## Oryctolagus cuniculus Large ribosomal subunit protein eL36 (RPL36) [G1TTQ5]

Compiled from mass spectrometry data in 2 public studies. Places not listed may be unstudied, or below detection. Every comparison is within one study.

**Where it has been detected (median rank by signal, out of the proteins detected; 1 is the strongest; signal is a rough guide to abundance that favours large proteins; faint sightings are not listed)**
liver (Oryctolagus cuniculus with Rabbit haemorrhagic disease virus)	#150 of 1200 (1 study)
liver	#200 of 1100 (1 study)
heart left ventricle	#2000 of 4300 (1 study)